## TPM3 (Tropomyosin 3), Canis lupus

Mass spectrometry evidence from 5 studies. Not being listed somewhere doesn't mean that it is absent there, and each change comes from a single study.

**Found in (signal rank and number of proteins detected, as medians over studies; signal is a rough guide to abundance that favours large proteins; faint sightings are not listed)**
- mammary tumor	no. 20 of 2000 (1 study)
- endothelial colony-forming cells	no. 50 of 7200 (1 study)

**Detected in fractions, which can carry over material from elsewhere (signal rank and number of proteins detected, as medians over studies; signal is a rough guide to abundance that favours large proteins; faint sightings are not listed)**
- duodenum, mucus	no. 140 of 3300 (1 study)
- distal colon, mucus	no. 150 of 3600 (1 study)
- proximal colon, mucus	no. 150 of 3200 (1 study)
- jejunum, mucus	no. 170 of 3500 (1 study)
- cecum, mucus	no. 180 of 2700 (1 study)
- ileum, mucus	no. 190 of 3100 (1 study)
- dog uterine stromal cells, extracellular vesicles	no. 430 of 2200 (1 study)

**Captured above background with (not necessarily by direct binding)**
- Pals1-APEX2-EGFP with H2O2 (0 min) vs no-peroxide control — streptavidin pull-downs of APEX2 proximity-labelled proteins from MDCK-II cells — 9.4x (n=3)